**LOC100780410 TBCC domain-containing protein 1, Glycine max**

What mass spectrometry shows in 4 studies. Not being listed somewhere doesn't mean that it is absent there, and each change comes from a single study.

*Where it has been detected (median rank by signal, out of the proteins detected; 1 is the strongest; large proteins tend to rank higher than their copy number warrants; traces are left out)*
leaf; rank 1600 of 7200 (1 study)
alternative protein food; rank 1300 of 4300 (1 study)
seed; rank 1600 of 3500 (1 study)
root; rank 2400 of 5500 (1 study)